OsJ_35559 (AP complex subunit sigma) in Oryza sativa

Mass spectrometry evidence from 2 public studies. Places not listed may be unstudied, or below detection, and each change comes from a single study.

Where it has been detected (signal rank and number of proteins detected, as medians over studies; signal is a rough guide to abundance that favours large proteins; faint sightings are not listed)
leaf	rank 1900 of 7700 (2 studies, 1700 to 2100)
seed	rank 2300 of 6000 (1 study)

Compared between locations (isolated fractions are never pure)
seed vs leaf — Oryza sativa — 1.5x lower (n=3)